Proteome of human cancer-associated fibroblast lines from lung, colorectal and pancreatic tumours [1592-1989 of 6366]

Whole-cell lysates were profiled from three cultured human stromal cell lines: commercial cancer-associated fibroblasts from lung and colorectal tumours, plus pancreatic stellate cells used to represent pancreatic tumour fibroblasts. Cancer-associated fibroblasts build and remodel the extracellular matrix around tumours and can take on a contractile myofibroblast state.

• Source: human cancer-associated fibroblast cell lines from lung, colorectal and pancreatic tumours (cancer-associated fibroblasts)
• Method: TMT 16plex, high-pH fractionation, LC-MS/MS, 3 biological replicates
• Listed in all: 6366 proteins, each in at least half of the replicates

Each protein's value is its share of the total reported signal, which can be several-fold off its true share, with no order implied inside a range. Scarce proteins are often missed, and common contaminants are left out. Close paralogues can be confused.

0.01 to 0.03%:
gene name,name
ACAA1,"3-ketoacyl-CoA thiolase, peroxisomal"
ACAD9,"Complex I assembly factor ACAD9, mitochondrial"
ACOX3,Peroxisomal acyl-coenzyme A oxidase 3
ACP1,Low molecular weight phosphotyrosine protein phosphatase
ACTG2,"Actin, gamma-enteric smooth muscle"
ADAM17,Disintegrin and metalloproteinase domain-containing protein 17
ADGRE5,Adhesion G protein-coupled receptor E5
ADPRS,ADP-ribosylhydrolase ARH3
AGL,Glycogen debranching enzyme
AGO2,Protein argonaute-2
AHSA1,Activator of 90 kDa heat shock protein ATPase homolog 1
AIP,AH receptor-interacting protein
AKAP13,A-kinase anchor protein 13
ALDH1A3,Retinaldehyde dehydrogenase 3
ALG5,Dolichyl-phosphate beta-glucosyltransferase
ANKFY1,Rabankyrin-5
ANKRD13A,Ankyrin repeat domain-containing protein 13A
APOL2,Apolipoprotein L2
APRT,Adenine phosphoribosyltransferase
ARF4,ADP-ribosylation factor 4
ARFGAP2,ADP-ribosylation factor GTPase-activating protein 2
ARHGEF7,Rho guanine nucleotide exchange factor 7
ARL1,ADP-ribosylation factor-like protein 1
ARL2,ADP-ribosylation factor-like protein 2
ARMC9,LisH domain-containing protein ARMC9
ARPC5L,Actin-related protein 2/3 complex subunit 5-like protein
ARSB,Arylsulfatase B
ASS1,Argininosuccinate synthase
ATAD3A,ATPase family AAA domain-containing protein 3A
ATOX1,Copper transport protein ATOX1
ATP1B3,Sodium/potassium-transporting ATPase subunit beta-3
ATP5PF,"ATP synthase peripheral stalk subunit F6, mitochondrial"
ATP6V1H,V-type proton ATPase subunit H
ATXN2,Ataxin-2
BAG6,Large proline-rich protein BAG6
BANF1,Barrier-to-autointegration factor
BAX,Apoptosis regulator BAX
BCAS2,Pre-mRNA-splicing factor SPF27
BCL2L13,Bcl-2-like protein 13
BIN1,Myc box-dependent-interacting protein 1
BIN3,Bridging integrator 3
BPHL,Serine hydrolase BPHL
BPNT1,"3'(2'),5'-bisphosphate nucleotidase 1"
BRK1,Protein BRICK1
BST1,ADP-ribosyl cyclase/cyclic ADP-ribose hydrolase 2
BZW2,eIF5-mimic protein 1
C1orf198,Uncharacterized protein C1orf198
CARS2,"Probable cysteine--tRNA ligase, mitochondrial"
CBR3,Carbonyl reductase [NADPH] 3
CBX3,Chromobox protein homolog 3
CCAR1,Cell division cycle and apoptosis regulator protein 1
CCDC93,Coiled-coil domain-containing protein 93
CD109,CD109 antigen
CD151,CD151 antigen
CDC42BPA,Serine/threonine-protein kinase MRCK alpha
CDH2,Cadherin-2
CDK1,Cyclin-dependent kinase 1
CDK4,Cyclin-dependent kinase 4
CHAMP1,Chromosome alignment-maintaining phosphoprotein 1
CHERP,Calcium homeostasis endoplasmic reticulum protein
CHMP7,Charged multivesicular body protein 7
CIP2A,Protein CIP2A
CISD2,CDGSH iron-sulfur domain-containing protein 2
CLPX,"ATP-dependent clpX-like chaperone, mitochondrial"
CLTB,Clathrin light chain B
COMMD1,COMM domain-containing protein 1
COPS3,COP9 signalosome complex subunit 3
COPS5,COP9 signalosome complex subunit 5
COPZ2,Coatomer subunit zeta-2
CPT1A,"Carnitine O-palmitoyltransferase 1, liver isoform"
CRNKL1,Crooked neck-like protein 1
CRYZL1,Quinone oxidoreductase-like protein 1
CSNK1A1,Casein kinase I isoform alpha
CTSL,Procathepsin L
DAPK3,Death-associated protein kinase 3
DBT,"Lipoamide acyltransferase component of branched-chain alpha-keto acid dehydrogenase complex, mitochondrial"
DCN,Decorin
DDRGK1,DDRGK domain-containing protein 1
DDT,D-dopachrome decarboxylase
DECR2,"Peroxisomal 2,4-dienoyl-CoA reductase [(3E)-enoyl-CoA-producing]"
DEGS1,Sphingolipid delta(4)-desaturase DES1
DENND4C,DENN domain-containing protein 4C
DERA,Deoxyribose-phosphate aldolase
DIDO1,Death-inducer obliterator 1
DIS3L2,DIS3-like exonuclease 2
DLG1,Disks large homolog 1
DNAAF5,Dynein axonemal assembly factor 5
DNAJC2,DnaJ homolog subfamily C member 2
DPP7,Dipeptidyl peptidase 2
DUT,"Deoxyuridine 5'-triphosphate nucleotidohydrolase, mitochondrial"
EBNA1BP2,Probable rRNA-processing protein EBP2
EDEM3,ER degradation-enhancing alpha-mannosidase-like protein 3
EFL1,Elongation factor-like GTPase 1
EIF1AX,"Eukaryotic translation initiation factor 1A, X-chromosomal"
EIF2B5,Translation initiation factor eIF2B subunit epsilon
EIF2S2,Eukaryotic translation initiation factor 2 subunit 2
EIF3J,Eukaryotic translation initiation factor 3 subunit J
EIF6,Eukaryotic translation initiation factor 6
ELOB,Elongin-B
EMC3,ER membrane protein complex subunit 3
EML2,Echinoderm microtubule-associated protein-like 2
ENDOD1,Endonuclease domain-containing 1 protein
ENG,Endoglin
ENSEMBL:ENSBTAP00000032840,"(Bos taurus) similar to apolipoprotein B, partial"
EPPK1,Epiplakin
EPS8,Epidermal growth factor receptor kinase substrate 8
EPS8L2,Epidermal growth factor receptor kinase substrate 8-like protein 2
ERH,Enhancer of rudimentary homolog
ERLIN1,Erlin-1
ESF1,ESF1 homolog
ETFDH,"Electron transfer flavoprotein-ubiquinone oxidoreductase, mitochondrial"
ETHE1,"Persulfide dioxygenase ETHE1, mitochondrial"
FAF2,FAS-associated factor 2
FAM107B,Protein FAM107B
FAM177A1,Protein FAM177A1
FAM98A,Protein FAM98A
FAT1,Protocadherin Fat 1
FAU,Ubiquitin-like FUBI-ribosomal protein eS30 fusion protein
FEN1,Flap endonuclease 1
FGD4,"FYVE, RhoGEF and PH domain-containing protein 4"
FGF2,Fibroblast growth factor 2
FKBP8,Peptidyl-prolyl cis-trans isomerase FKBP8
FTO,Alpha-ketoglutarate-dependent dioxygenase FTO
GALK1,Galactokinase
GALM,Galactose mutarotase
GCLM,Glutamate--cysteine ligase regulatory subunit
GGH,Gamma-glutamyl hydrolase
GIGYF2,GRB10-interacting GYF protein 2
GJA1,Gap junction alpha-1 protein
GLIPR2,Golgi-associated plant pathogenesis-related protein 1
GMFB,Glia maturation factor beta
GNA13,Guanine nucleotide-binding protein subunit alpha-13
GNAI3,Guanine nucleotide-binding protein G(i) subunit alpha-3
GNAS,Guanine nucleotide-binding protein G(s) subunit alpha isoforms short
GNB1,Guanine nucleotide-binding protein G(I)/G(S)/G(T) subunit beta-1
GNB2,Guanine nucleotide-binding protein G(I)/G(S)/G(T) subunit beta-2
GNE,Bifunctional UDP-N-acetylglucosamine 2-epimerase/N-acetylmannosamine kinase
GNG12,Guanine nucleotide-binding protein G(I)/G(S)/G(O) subunit gamma-12
GOPC,Golgi-associated PDZ and coiled-coil motif-containing protein
GORASP2,Golgi reassembly-stacking protein 2
GPKOW,G-patch domain and KOW motifs-containing protein
GPS1,COP9 signalosome complex subunit 1
GPX1,Glutathione peroxidase 1
GPX4,Phospholipid hydroperoxide glutathione peroxidase GPX4
GTF2B,Transcription initiation factor IIB
H2AC20,Histone H2A type 2-C
H2AZ2,Histone H2A.V
HEBP2,Heme-binding protein 2
HIBADH,"3-hydroxyisobutyrate dehydrogenase, mitochondrial"
HMBS,Porphobilinogen deaminase
HNRNPLL,Heterogeneous nuclear ribonucleoprotein L-like
HYCC1,Hyccin
IDH3A,"Isocitrate dehydrogenase [NAD] subunit alpha, mitochondrial"
IDH3B,"Isocitrate dehydrogenase [NAD] subunit beta, mitochondrial"
IGBP1,Immunoglobulin-binding protein 1
IGF2BP1,Insulin-like growth factor 2 mRNA-binding protein 1
IGFBP4,Insulin-like growth factor-binding protein 4
IGFBP5,Insulin-like growth factor-binding protein 5
IK,Protein Red
IKBKG,NF-kappa-B essential modulator
ITPRID2,Protein ITPRID2
KDM3B,Lysine-specific demethylase 3B
KIF1C,Kinesin-like protein KIF1C
KIFBP,KIF-binding protein
KLC2,Kinesin light chain 2
KPNA3,Importin subunit alpha-4
KPNA4,Importin subunit alpha-3
KYAT3,Kynurenine--oxoglutarate transaminase 3
LAMP1,Lysosome-associated membrane glycoprotein 1
LEMD2,LEM domain-containing protein 2
LEMD3,Inner nuclear membrane protein Man1
LIN7C,Protein lin-7 homolog C
LNPEP,Leucyl-cystinyl aminopeptidase
LRRC40,Leucine-rich repeat-containing protein 40
LYPLA1,Acyl-protein thioesterase 1
LZIC,Protein LZIC
MAK16,Protein MAK16 homolog
MAP1S,Microtubule-associated protein 1S
MAP3K20,Mitogen-activated protein kinase kinase kinase 20
MAP4K4,Mitogen-activated protein kinase kinase kinase kinase 4
MAPK14,Mitogen-activated protein kinase 14
MCCC2,"Methylcrotonoyl-CoA carboxylase beta chain, mitochondrial"
MCMBP,Mini-chromosome maintenance complex-binding protein
ME2,"NAD-dependent malic enzyme, mitochondrial"
METAP2,Methionine aminopeptidase 2
MGST1,Microsomal glutathione S-transferase 1
MINPP1,Multiple inositol polyphosphate phosphatase 1
MIPEP,Mitochondrial intermediate peptidase
MLEC,Malectin
MMUT,"Methylmalonyl-CoA mutase, mitochondrial"
MRE11,Double-strand break repair protein MRE11
MRPL11,Large ribosomal subunit protein uL11m
MRPL28,Large ribosomal subunit protein bL28m
MRPL40,Large ribosomal subunit protein mL40
MRPS22,Small ribosomal subunit protein mS22
MRPS27,Small ribosomal subunit protein mS27
MRPS34,Small ribosomal subunit protein mS34
MTHFD2,"Bifunctional methylenetetrahydrofolate dehydrogenase/cyclohydrolase, mitochondrial"
MYDGF,Myeloid-derived growth factor
MYH14,Myosin-14
MYL12B,Myosin regulatory light chain 12B
NAA10,N-alpha-acetyltransferase 10
NAXE,NAD(P)H-hydrate epimerase
NCAPG,Condensin complex subunit 3
NCBP1,Nuclear cap-binding protein subunit 1
NCK1,SH2/SH3 adapter protein NCK1
NDRG3,Protein NDRG3
NDUFA5,NADH dehydrogenase [ubiquinone] 1 alpha subcomplex subunit 5
NDUFAB1,"Acyl carrier protein, mitochondrial"
NDUFB6,NADH dehydrogenase [ubiquinone] 1 beta subcomplex subunit 6
NEDD4,E3 ubiquitin-protein ligase NEDD4
NEDD8,Ubiquitin-like protein NEDD8
NEK7,Serine/threonine-protein kinase Nek7
NEMF,Ribosome quality control complex subunit NEMF
NFKB1,Nuclear factor NF-kappa-B p105 subunit
NIPSNAP3A,Protein NipSnap homolog 3A
NMD3,60S ribosomal export protein NMD3
NMNAT1,Nicotinamide/nicotinic acid mononucleotide adenylyltransferase 1
NOL6,Nucleolar protein 6
NOP14,Nucleolar protein 14
NPC2,NPC intracellular cholesterol transporter 2
NPTN,Neuroplastin
NTMT1,N-terminal Xaa-Pro-Lys N-methyltransferase 1
NUDT21,Cleavage and polyadenylation specificity factor subunit 5
NUP153,Nuclear pore complex protein Nup153
NUP188,Nucleoporin NUP188
NUP58,Nucleoporin p58/p45
NUP88,Nuclear pore complex protein Nup88
NXF1,Nuclear RNA export factor 1
OSBPL8,Oxysterol-binding protein-related protein 8
OVCA2,Esterase OVCA2
PAF1,RNA polymerase II-associated factor 1 homolog
PAPOLA,Poly(A) polymerase alpha
PARD3,Partitioning defective 3 homolog
PBRM1,Protein polybromo-1
PCNP,PEST proteolytic signal-containing nuclear protein
PDAP1,28 kDa heat- and acid-stable phosphoprotein
PDHA1,"Pyruvate dehydrogenase E1 component subunit alpha, somatic form, mitochondrial"
PDHX,"Pyruvate dehydrogenase protein X component, mitochondrial"
PDLIM2,PDZ and LIM domain protein 2
PDS5B,Sister chromatid cohesion protein PDS5 homolog B
PEA15,Astrocytic phosphoprotein PEA-15
PEX14,Peroxisomal membrane protein PEX14
PFDN2,Prefoldin subunit 2
PGM2L1,"Glucose 1,6-bisphosphate synthase"
PHPT1,14 kDa phosphohistidine phosphatase
PIGT,GPI-anchor transamidase component PIGT
PLCG1,"1-phosphatidylinositol 4,5-bisphosphate phosphodiesterase gamma-1"
PLD3,5'-3' exonuclease PLD3
PLK1,Serine/threonine-protein kinase PLK1
PLPBP,Pyridoxal phosphate homeostasis protein
PMVK,Phosphomevalonate kinase
PNP,Purine nucleoside phosphorylase
POGLUT1,Protein O-glucosyltransferase 1
PPA2,"Inorganic pyrophosphatase 2, mitochondrial"
PPAT,Amidophosphoribosyltransferase
PPIF,"Peptidyl-prolyl cis-trans isomerase F, mitochondrial"
PPP5C,Serine/threonine-protein phosphatase 5
PPP6R3,Serine/threonine-protein phosphatase 6 regulatory subunit 3
PPT1,Palmitoyl-protein thioesterase 1
PPWD1,Peptidylprolyl isomerase domain and WD repeat-containing protein 1
PRKAB1,5'-AMP-activated protein kinase subunit beta-1
PRP4K,Serine/threonine-protein kinase PRP4 homolog
PRPF31,U4/U6 small nuclear ribonucleoprotein Prp31
PRPSAP2,Phosphoribosyl pyrophosphate synthase-associated protein 2
PRRC2A,Protein PRRC2A
PSMB4,Proteasome subunit beta type-4
PSMB5,Proteasome subunit beta type-5
PSMD10,26S proteasome non-ATPase regulatory subunit 10
PSMD4,26S proteasome non-ATPase regulatory subunit 4
PTK2,Focal adhesion kinase 1
PTRH2,"Peptidyl-tRNA hydrolase 2, mitochondrial"
PUS7,Pseudouridylate synthase 7 homolog
PWP2,Periodic tryptophan protein 2 homolog
QKI,KH domain-containing RNA-binding protein QKI
QSOX2,Sulfhydryl oxidase 2
RAB32,Ras-related protein Rab-32
RAE1,mRNA export factor RAE1
RALGPS2,Ras-specific guanine nucleotide-releasing factor RalGPS2
RANBP6,Ran-binding protein 6
RAPGEF6,Rap guanine nucleotide exchange factor 6
RARS2,"Probable arginine--tRNA ligase, mitochondrial"
RBM17,Splicing factor 45
RBM25,RNA-binding protein 25
RBMS2,"RNA-binding motif, single-stranded-interacting protein 2"
RCC1,Regulator of chromosome condensation
RCC2,Protein RCC2
REEP3,Receptor expression-enhancing protein 3
RELCH,RAB11-binding protein RELCH
RETSAT,"All-trans-retinol 13,14-reductase"
RGS10,Regulator of G-protein signaling 10
RHOA,Transforming protein RhoA
RIPK1,Receptor-interacting serine/threonine-protein kinase 1
RMDN3,Regulator of microtubule dynamics protein 3
RNF20,E3 ubiquitin-protein ligase BRE1A
RNF40,E3 ubiquitin-protein ligase BRE1B
ROCK1,Rho-associated protein kinase 1
RP2,Protein XRP2
RPA1,Replication protein A 70 kDa DNA-binding subunit
RPL29,Large ribosomal subunit protein eL29
RPS21,Small ribosomal subunit protein eS21
RRAS2,Ras-related protein R-Ras2
RSF1,Remodeling and spacing factor 1
RUFY1,RUN and FYVE domain-containing protein 1
SARM1,NAD(+) hydrolase SARM1
SARNP,SAP domain-containing ribonucleoprotein
SART3,"Spliceosome associated factor 3, U4/U6 recycling protein"
SCFD2,Sec1 family domain-containing protein 2
SDHB,"Succinate dehydrogenase [ubiquinone] iron-sulfur subunit, mitochondrial"
SEC23B,Protein transport protein Sec23B
SELENBP1,Methanethiol oxidase
SEPHS1,"Selenide, water dikinase 1"
SETD3,Actin-histidine N-methyltransferase
SETD7,Histone-lysine N-methyltransferase SETD7
SF1,Splicing factor 1
SGSH,N-sulphoglucosamine sulphohydrolase
SH3PXD2B,SH3 and PX domain-containing protein 2B
SLC25A12,"Electrogenic aspartate/glutamate antiporter SLC25A12, mitochondrial"
SLC25A13,"Electrogenic aspartate/glutamate antiporter SLC25A13, mitochondrial"
SLC4A7,Sodium bicarbonate cotransporter 3
SMARCC2,SWI/SNF complex subunit SMARCC2
SNRPB,Small nuclear ribonucleoprotein-associated proteins B and B'
SNW1,SNW domain-containing protein 1
SNX3,Sorting nexin-3
SNX8,Sorting nexin-8
SORD,Sorbitol dehydrogenase
SP100,Nuclear autoantigen Sp-100
SPC24,Kinetochore protein Spc24
SPTLC1,Serine palmitoyltransferase 1
SRA1,Steroid receptor RNA activator 1
SRI,Sorcin
SRP14,Signal recognition particle 14 kDa protein
SRP9,Signal recognition particle 9 kDa protein
STIM1,Stromal interaction molecule 1
STING1,Stimulator of interferon genes protein
STK10,Serine/threonine-protein kinase 10
STK24,Serine/threonine-protein kinase 24
STRIP1,Striatin-interacting protein 1
STRN,Striatin
STRN3,Striatin-3
STX7,Syntaxin-7
STX8,Syntaxin-8
STXBP1,Syntaxin-binding protein 1
SUCLG1,"Succinate--CoA ligase [ADP/GDP-forming] subunit alpha, mitochondrial"
SUMF2,Inactive C-alpha-formylglycine-generating enzyme 2
SYNJ2,Synaptojanin-2
SYNM,Synemin
TAF7,Transcription initiation factor TFIID subunit 7
TBC1D5,TBC1 domain family member 5
TBCB,Tubulin-folding cofactor B
TBL3,Transducin beta-like protein 3
TCEA1,Transcription elongation factor A protein 1
TECR,Very-long-chain enoyl-CoA reductase
TGOLN2,Trans-Golgi network integral membrane protein 2
THOC2,THO complex subunit 2
TNFRSF10B,Tumor necrosis factor receptor superfamily member 10B
TNPO3,Transportin-3
TOLLIP,Toll-interacting protein
TOM1L2,TOM1-like protein 2
TOMM34,Mitochondrial import receptor subunit TOM34
TOR1AIP2,Torsin-1A-interacting protein 2
TP53I11,Tumor protein p53-inducible protein 11
TP53I3,Quinone oxidoreductase PIG3
TP53RK,EKC/KEOPS complex subunit TP53RK
TPM3,Tropomyosin alpha-3 chain
TRAM1,Translocating chain-associated membrane protein 1
TRIP6,Thyroid receptor-interacting protein 6
TUBA1A,Tubulin alpha-1A chain
TUBA1C,Tubulin alpha-1C chain
TXNL1,Thioredoxin-like protein 1
UBE2H,Ubiquitin-conjugating enzyme E2 H
UBE2K,Ubiquitin-conjugating enzyme E2 K
UBE2M,NEDD8-conjugating enzyme Ubc12
UBE2Z,Ubiquitin-conjugating enzyme E2 Z
UBFD1,Ubiquitin domain-containing protein UBFD1
UBLCP1,Ubiquitin-like domain-containing CTD phosphatase 1
UBXN1,UBX domain-containing protein 1
UBXN6,UBX domain-containing protein 6
UCHL5,Ubiquitin carboxyl-terminal hydrolase isozyme L5
UPF2,Regulator of nonsense transcripts 2
UROD,Uroporphyrinogen decarboxylase
USE1,Vesicle transport protein USE1
USP24,Ubiquitin carboxyl-terminal hydrolase 24
USP39,Ubiquitin carboxyl-terminal hydrolase 39
VDAC3,Non-selective voltage-gated ion channel VDAC3
WAPL,Wings apart-like protein homolog
WASHC4,WASH complex subunit 4
WDHD1,WD repeat and HMG-box DNA-binding protein 1
WDR11,WD repeat-containing protein 11
WDR12,Ribosome biogenesis protein WDR12
WDR18,WD repeat-containing protein 18
WDR3,WD repeat-containing protein 3
XPOT,Exportin-T
XRN1,5'-3' exoribonuclease 1
YWHAQ,14-3-3 protein theta
ZC3H15,Zinc finger CCCH domain-containing protein 15
ZNF638,Zinc finger protein 638
ZZEF1,Zinc finger ZZ-type and EF-hand domain-containing protein 1